**Isoribose**

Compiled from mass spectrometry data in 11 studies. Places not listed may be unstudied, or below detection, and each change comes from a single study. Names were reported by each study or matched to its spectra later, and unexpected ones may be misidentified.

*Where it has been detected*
- blood serum (Mus musculus) [2 studies]
- inflorescence (Arabidopsis thaliana) [1 study]
- leaf (Arabidopsis thaliana) [1 study]
- root (Arabidopsis thaliana) [1 study]
- cultured cells (Auxenochlorella protothecoides) [1 study]
- blood plasma (Bos taurus) [1 study]
- uterine fluid (Bos taurus) [1 study]
- cerebrospinal fluid (Homo sapiens) [1 study]
- blood plasma (Homo sapiens) [1 study]
- hPSC-derived Schwann cells (Homo sapiens) [1 study]
- cecal contents (Mus musculus with Clostridium sporogenes) [1 study]
- feces (Mus musculus with Clostridium sporogenes) [1 study]
- urine (Mus musculus) [1 study]
- liver (Mus musculus) [1 study]
- blood plasma (Mus musculus) [1 study]
- feces (Sus scrofa) [1 study]

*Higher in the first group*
- day 6 vs day -1 in sham-dosed controls, in feces of weaned piglets: 4.6× (n=4)